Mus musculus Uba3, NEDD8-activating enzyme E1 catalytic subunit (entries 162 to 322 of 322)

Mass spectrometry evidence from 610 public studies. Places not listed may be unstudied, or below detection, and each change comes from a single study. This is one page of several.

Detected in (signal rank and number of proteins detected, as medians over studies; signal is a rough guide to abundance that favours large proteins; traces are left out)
dorsal root ganglion	#2400 of 7900 (3 studies, 2300 to 2700)
T cells	#2200 of 6800 (2 studies, 1800 to 2600)
astrocytes	#2300 of 6800 (2 studies, 1700 to 2800)
stomach	#2400 of 7700 (3 studies, 2400 to 2600)
right atrium	#2000 of 5500 (2 studies, 1500 to 2600)
1-cell embryo	#1400 of 2500 (1 study)
visceral adipose tissue	#2200 of 6300 (2 studies)
BV-2 cells	#2100 of 6000 (5 studies, 1400 to 3900)
spleen B cells	#2100 of 5900 (2 studies)
adipose tissue	#2200 of 6500 (1 study)
gonadal white adipocytes	#2400 of 7600 (1 study)
sperm	#1800 of 4200 (3 studies, 1200 to 2700)
MH22a cells	#2200 of 6300 (1 study)
MPC3 cells	#1400 of 2500 (1 study)
primary myoblasts	#2000 of 5000 (2 studies, 1500 to 2600)
gastrocnemius muscle	#1700 of 3800 (4 studies, 930 to 1900)
pancreas	#2500 of 7400 (2 studies, 1600 to 3300)
cortico-hippocampal neurons	#1800 of 3800 (1 study)
mesangial cells	#1700 of 3500 (1 study)
spleen	#2400 of 7000 (10 studies, middle half 1800 to 2800)
activated B cells	#2600 of 7800 (2 studies, 2300 to 2800)
Hoxb8-derived macrophages	#2100 of 5100 (2 studies, 2000 to 2200)
hepatoma cells	#2700 of 8600 (1 study)
immortalized bone marrow-derived macrophages	#2100 of 5100 (3 studies, 1700 to 2500)
heart infarct border zone	#1600 of 2900 (1 study)
kidney tubules	#2300 of 6100 (2 studies, 2200 to 2500)
preosteoclasts	#2200 of 5600 (1 study)
epididymal white adipose tissue	#2200 of 5500 (4 studies, 1900 to 3100)
Paneth cells	#2000 of 4600 (1 study)
spinal cord macrophages	#2700 of 8400 (1 study)
ear dermis	#1300 of 2000 (1 study)
lung	#2300 of 6000 (16 studies, middle half 1700 to 2400)
peritoneal macrophages	#2500 of 6800 (1 study)
IMG microglial cells	#2600 of 7700 (2 studies, 2400 to 2900)
cardiomyocytes	#2300 of 5800 (2 studies, 980 to 3600)
CT26 cells	#1400 of 2100 (1 study)
gonadal adipose tissue	#2400 of 6400 (1 study)
sciatic nerve	#2200 of 5500 (6 studies, 700 to 3000)
pancreatic cancer organoids	#2200 of 5100 (1 study)
macrophages	#2200 of 5500 (2 studies, 2000 to 2500)
immortalized macrophages	#2200 of 4900 (1 study)
Paneth cells (Mus musculus with Salmonella enterica)	#2100 of 4600 (1 study)
medial prefrontal cortex	#1500 of 2400 (1 study)
blood plasma	#1500 of 2400 (1 study)
large intestine	#2600 of 7300 (1 study)
brown adipose tissue	#2100 of 4700 (8 studies, middle half 1400 to 2200)
mast cells	#2500 of 6600 (1 study)
RAW264.7 cells	#2200 of 5300 (3 studies, 750 to 2900)
subcutaneous white adipose tissue	#2400 of 6100 (3 studies, 2300 to 2700)
paw skin	#2600 of 6900 (2 studies, 2500 to 2700)
colon	#2200 of 4800 (7 studies, 180 to 2900)
Neuro-2a cells	#2600 of 6900 (3 studies, 1700 to 3400)
brain endothelial cells	#2100 of 4300 (5 studies, 1700 to 2700)
γδT17 cells	#2500 of 6100 (1 study)
ventral tegmental area	#1800 of 3200 (1 study)
dentate gyrus granule cell layer	#1900 of 3700 (1 study)
bone marrow pro/pre-B cells	#2000 of 4200 (1 study)
jejunum	#2600 of 6700 (2 studies, 2000 to 3200)
kidney	#2400 of 5800 (18 studies, middle half 1800 to 2700)
inhibitory forebrain neurons	#2000 of 3800 (1 study)
Th2 cells	#2700 of 7200 (2 studies, 2300 to 3100)
naive CD8+ T cells	#2200 of 4700 (2 studies, 1800 to 2500)
hepatocytes	#2600 of 6600 (3 studies, 2300 to 4400)
hippocampal neurons	#2700 of 7300 (2 studies, 2500 to 3000)
quadriceps muscle	#2200 of 4700 (2 studies, 1900 to 2600)
KP-1 cells	#2000 of 3600 (1 study)
marginal zone B cells	#2300 of 4900 (1 study)
splenic marginal zone B cells	#2300 of 4900 (1 study)
BMA3.1A7 cells	#2400 of 5500 (1 study)
J774A.1 cells	#2500 of 5900 (1 study)
osteoclasts	#1900 of 3400 (1 study)
liver	#2500 of 5500 (57 studies, middle half 2200 to 2800)
intestine	#3000 of 7600 (3 studies, 2000 to 4100)
hematopoietic progenitor cells	#2800 of 6600 (1 study)
bone marrow	#3000 of 7600 (2 studies, 2900 to 3200)
bone marrow inflammatory monocytes	#2900 of 6700 (1 study)
small intestine	#2800 of 6000 (2 studies, 2600 to 3000)
activated splenocytes	#2500 of 5000 (1 study)
bone marrow neutrophils	#2300 of 4200 (1 study)
bone marrow-derived dendritic cells	#2000 of 3200 (1 study)
splenic red pulp macrophages	#2900 of 6400 (1 study)
AML cells	#2700 of 5600 (1 study)
mini-oocytes	#2900 of 6000 (1 study)
cortical GFP-negative cells	#2300 of 3900 (2 studies, 1900 to 2800)
lung neutrophils	#2400 of 4000 (2 studies, 2100 to 2600)
back skin	#2300 of 3600 (1 study)
gastric epithelial cells	#2600 of 4400 (1 study)
distal colon	#3100 of 6000 (1 study)
hippocampal CA pyramidal cell layer	#2500 of 3800 (1 study)
intestinal epithelial cells	#3600 of 7300 (1 study)
bone marrow monocytes	#2800 of 4200 (1 study)
alveolar macrophages	#2800 of 4000 (1 study)
ileum	#3400 of 6100 (1 study)
proximal colon	#3400 of 5900 (1 study)
Hoxb8 progenitor cells	#3100 of 4800 (1 study)
blood myeloid cells	#4200 of 6000 (1 study)

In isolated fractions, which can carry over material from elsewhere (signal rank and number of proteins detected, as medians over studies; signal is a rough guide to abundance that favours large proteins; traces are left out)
brain endothelial cells, extracellular vesicles	#340 of 4900 (1 study)
gonadal white adipocytes, culture medium	#530 of 6900 (1 study)
embryonic fibroblasts, cytoplasm	#440 of 2000 (1 study)
retina outer nuclear layer, outer nuclear layer	#600 of 3200 (1 study)
gastrocnemius muscle, soluble fraction	#820 of 4300 (1 study)
retina photoreceptor segments, photoreceptor segments	#690 of 3000 (1 study)
cerebral cortex, cytosol	#1100 of 8200 (1 study)
hippocampus, cytosol	#1200 of 7800 (1 study)
bone marrow neutrophils, neutrophil extracellular traps (Mus musculus with SFTS virus)	#1000 of 4200 (1 study)
stem cells, chromatin	#1100 of 4300 (1 study)
bone marrow, cytoplasm	#1500 of 8000 (1 study)
primary myoblasts, cytoplasm	#1000 of 3800 (1 study)
MH-S cells, extracellular vesicles	#1100 of 4300 (1 study)
cortical neuron neurites, neurites	#1200 of 4500 (1 study)
mesothelial cells, cytosol	#1200 of 4200 (1 study)
cortical neuron soma, soma	#1500 of 5800 (1 study)
C2C12 cells, cytoplasm	#1700 of 6900 (1 study)
heart left ventricle, soluble fraction	#1600 of 5500 (1 study)
brain microvessels, microvascular fragments	#2000 of 9100 (1 study)
liver, cytoplasm	#2000 of 6600 (1 study)

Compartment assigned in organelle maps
cytosol	E14TG2a cells
cytoplasm	liver

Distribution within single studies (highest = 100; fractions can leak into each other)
brain 100, liver 61, kidney 54
brain 100, skeletal muscle 82, heart 73, lung 61, down to liver 29
fractions of neural stem cells: cytosol 100, whole 49, nucleus 9
fractions of 4T1 cells: large extracellular vesicles 100, 2800 g pellet 83, small extracellular vesicles 73, blebbisomes 41, down to motile vesicles 20

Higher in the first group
secreted proteins in concentrated culture supernatant of mouse 9091 pancreatic cancer cells; trametinib plus nintedanib (3 days) vs untreated: 2.3× (n=3)
secreted proteins in concentrated culture supernatant of mouse 9091 pancreatic cancer cells; trametinib plus nintedanib (7 days) vs untreated: 1.9× (n=3)
blastocysts from C57BL/6J female x PWK/PhJ male mice, cultured in vitro from 8-cell embryos vs full-grown oocytes of C57BL/6J female mice; blastocyst vs full-grown oocyte: 9.5× (n=2)
kidney of adult mice; unilateral ureteral obstruction vs sham operation: 1.5× (n=5)
whole lenses of postnatal day 30 C57BL/6J mice vs whole lenses of postnatal day 1 C57BL/6J mice; postnatal day 30 vs postnatal day 1, wild type: 1.4× (n=3)
livers of 5-week-old HyD-LIR flox/flox mice; hepatocyte-specific HyD-LIR-Venus expression (Alb-Cre) vs HyD-LIR flox/flox control without Cre: 1.5×
cytoplasmic fraction of livers from 3-month-old C57BL/6 mice; hepatocyte-specific Atg7 knockout vs control: 1.9×
allograft tumors of mouse melanoma cells grown in C57BL/6 mice; Ndufs4 knockout vs non-targeting control: 1.6× (n=4)
oocyte-like cells (mini-oocytes) induced in culture from mouse embryonic stem cells vs fully grown oocytes collected from ovaries of mice; 4F mini-oocytes (day 21) vs in vivo fully grown oocytes: 2.4× (n=3)
oocyte-like cells (mini-oocytes) induced in culture from mouse embryonic stem cells vs fully grown oocytes collected from ovaries of mice; 8F mini-oocytes (day 21) vs in vivo fully grown oocytes: 2.8× (n=3)

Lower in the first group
flow-sorted bone marrow neutrophils of adult mice; Candida albicans infection (5 days) vs PBS injection: 1.7× (n=3)
EpCAM+ colonic epithelial cells sorted from distal colon of C57BL/6 mice; wild-type C. rodentium-attached cells (6 dpi) vs uninfected: 2× (n=3)
EpCAM+ colonic epithelial cells sorted from distal colon of C57BL/6 mice; CRM12 C. rodentium-attached cells (6 dpi) vs uninfected: 1.7× (n=3)
mouse embryonic fibroblasts and early iPSC colonies during reprogramming with Yamanaka factors; CYLD-deficient vs wild-type, day 3 of reprogramming: 1.8× (n=3)
mouse embryonic fibroblasts and early iPSC colonies during reprogramming with Yamanaka factors; CYLD-deficient vs wild-type, day 4 of reprogramming: 1.8× (n=3)
intestinal epithelial cells isolated from the colon of mice; wild-type Citrobacter rodentium infection vs uninfected: 1.4× (n=2)
cytoplasmic fraction of livers from 3-month-old C57BL/6 mice; p62 T352A knock-in vs p62 wild type, both with hepatocyte Atg7 knockout: 1.7×
cultured primary mouse mast cells; IgE and IL-4 vs untreated: 1.8× (n=4)
mouse embryonic fibroblast (MEF) cells; osmotic stress (sucrose 450 mosm/L, 24 h) vs control medium, both mock transfected: 1.6× (n=5)
mouse embryonic fibroblast (MEF) cells; osmotic stress (sucrose 450 mosm/L, 24 h) vs control medium, both Bpgm knockdown: 1.8× (n=5)
testis of 11-month-old male mice; human aromatase overexpression (AROM+) vs wild type: 1.5× (n=3)

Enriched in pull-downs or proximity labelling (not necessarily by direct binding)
biotin-labeled proteins enriched from mouse cerebellum after in vivo photo-proximity labeling with labeling reagent 2; Nb381-DBF (GRID2-targeted) vs MBF-COOH photosensitizer: quantified only in Nb381-DBF (n=2)
acyl-biotin exchange pull-downs from immortalized mouse bone marrow-derived macrophages; hydroxylamine-treated vs no-hydroxylamine control, untreated cells: 11× (n=3)
acyl-biotin exchange pull-downs from immortalized mouse bone marrow-derived macrophages; hydroxylamine-treated vs no-hydroxylamine control, LPS-stimulated cells: 7.8× (n=3)

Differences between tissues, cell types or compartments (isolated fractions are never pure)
extracellular vesicles from mouse 4T1 breast cancer cells; MoVes vs small EVs: 2.7× lower (n=3)
extracellular vesicles from mouse 4T1 breast cancer cells; MoVes vs large EVs: 4.7× lower (n=3)
Mus musculus; isolated brain endothelial cells vs full brain tissue: 1.6× lower (n=4)
fractions of E14 mouse embryonic stem cells; nuclear extract vs cytosolic fraction: 6× lower (n=2)
Mus musculus; kidney vs brain: 1.8× lower (n=2)
Mus musculus; kidney vs brain: 1.9× lower (n=2)
Mus musculus nuclear extract; kidney vs liver, ZT10: 1.8× higher (n=3)
Mus musculus; liver vs brain: 1.7× lower (n=2)
Mus musculus nuclear extract; lung vs liver, ZT7: 4.4× higher (n=3)
mouse neural stem cells; nucleus vs whole cell input: 4.9× lower (n=4)
mouse neural stem cells; nucleus vs cytosol: 10× lower (n=4)
Mus musculus T-cell blasts; TIS vs parental cell lysate: 12× lower (n=3)
Mus musculus T-cell blasts; exosomes vs parental cell lysate: 4.7× lower (n=3)
Mus musculus T-cell blasts; TIS vs parental cell lysate: 4.4× lower (n=3)